## Pseudomonas aeruginosa phnA (Anthranilate synthase component 1, pyocyanine specific) [P09785]

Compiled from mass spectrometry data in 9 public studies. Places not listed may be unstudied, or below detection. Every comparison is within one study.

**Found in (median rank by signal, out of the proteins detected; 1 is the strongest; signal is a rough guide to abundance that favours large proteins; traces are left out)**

cultured cells; #1000 of 3300 (7 studies, 280 to 2200)
pellicle biofilm; #1200 of 1800 (1 study)

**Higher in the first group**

Pseudomonas aeruginosa cultured in LB medium to early stationary phase | oxaborole-resistant mutant 10 vs wild type | 1.7× (n=4)

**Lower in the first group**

Pseudomonas aeruginosa clinical isolate LESB58 grown in cation-adjusted Mueller-Hinton broth | carbenicillin (4 h) vs untreated 4 h control | 2.1× (n=4)
Pseudomonas aeruginosa PAO1 cells | 10 µM D3 vs DMSO | 2.6× (n=4)

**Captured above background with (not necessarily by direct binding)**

probe-labelled, biotin-enriched proteins from Pseudomonas aeruginosa PAO1 cells | heme probe IW39 vs DMSO, cells grown in minimal medium | 3.2× (n=4)